# Os04g0118900, OSJNBa0020P07.8 protein in Oryza sativa

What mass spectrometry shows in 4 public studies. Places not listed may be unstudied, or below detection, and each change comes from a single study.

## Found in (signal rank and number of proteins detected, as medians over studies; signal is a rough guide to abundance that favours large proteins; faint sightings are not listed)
leaf [no. 2400 of 7500 (3 studies, 2000 to 4100)]
seed [no. 2700 of 6000 (1 study)]
shoot (Oryza sativa with Rhizoctonia solani) [no. 2400 of 4300 (1 study)]
shoot [no. 2500 of 4300 (1 study)]

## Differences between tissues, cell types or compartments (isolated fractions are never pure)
seed vs leaf [Oryza sativa]: 1.6× higher (n=3)